Perfusate metabolites after 4 h of normothermic perfusion: warm ischemic versus control pig kidneys

Pig kidneys were either clamped in the body for 60 min (warm ischemia, a model of acute kidney injury) or flushed and perfused immediately. They were then perfused ex situ at body temperature with a red blood cell-based fluid. Perfusate taken after 4 h of perfusion was compared between the two groups.

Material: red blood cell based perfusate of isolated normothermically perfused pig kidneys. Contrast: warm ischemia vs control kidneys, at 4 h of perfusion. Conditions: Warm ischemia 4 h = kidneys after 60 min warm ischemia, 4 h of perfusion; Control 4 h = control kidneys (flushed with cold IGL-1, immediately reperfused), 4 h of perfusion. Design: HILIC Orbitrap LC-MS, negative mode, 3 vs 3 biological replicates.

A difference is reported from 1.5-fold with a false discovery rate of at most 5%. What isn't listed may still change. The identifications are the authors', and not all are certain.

Of 19 compounds tested, 3 were higher and 11 lower in “Warm ischemia 4 h” than in “Control 4 h”.

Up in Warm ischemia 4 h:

| compound | fold | replicates agreeing |
| --- | --- | --- |
| Glutamine | 3.5× | 3/3 |
| Glutamic acid | 3.5× | 3/3 |
| Lactic acid | 1.8× | 3/3 |

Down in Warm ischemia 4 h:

| compound | fold | replicates agreeing |
| --- | --- | --- |
| Asparagine | 3.5× | 3/3 |
| Arginine | 2.9× | 3/3 |
| Tryptophan | 2.7× | 3/3 |
| Tyrosine | 2.5× | 3/3 |
| Lysine | 2.4× | 3/3 |
| Phenylalanine | 2.3× | 3/3 |
| Ornithine | 2.3× | 3/3 |
| Threonine | 2.2× | 3/3 |
| Methionine | 2.2× | 3/3 |
| Valine | 2× | 3/3 |
| Leucine or Isoleucine | 2× | 3/3 |

Perfusate from warm ischemic kidneys holds less of most amino acids, with asparagine, arginine, tryptophan and tyrosine lowest, but more glutamine, glutamic acid and lactate. This pattern fits injured kidneys that release fewer amino acids and take up less glutamine, though this interpretation is not directly tested here.